si:ch211-197h24.6, Si:ch211-197h24.6 in Danio rerio

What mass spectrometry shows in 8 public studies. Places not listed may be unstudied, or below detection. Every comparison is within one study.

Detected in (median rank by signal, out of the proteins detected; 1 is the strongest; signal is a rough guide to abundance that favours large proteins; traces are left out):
embryo [rank 1400 of 5700 (2 studies, 1000 to 1800)]
larval trunk [rank 1900 of 5700 (1 study)]
PAC2 cells [rank 2100 of 6400 (1 study)]
endothelial cells [rank 1300 of 2000 (1 study)]
larva [rank 2300 of 6000 (1 study)]
liver [rank 3100 of 5200 (1 study)]
atrium [rank 3500 of 5300 (1 study)]

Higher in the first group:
zebrafish PAC2 embryonic cell line cultured cells; day 28 (late stationary phase) vs day 4 (early exponential phase): 1.5× (n=3)

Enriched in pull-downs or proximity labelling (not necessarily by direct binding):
BONCAT (DBCO-agarose click) pull-downs from whole zebrafish larvae; AHA-labeled (4 mM, 48 h) vs unlabeled control: quantified only in AHA 48 h (n=3)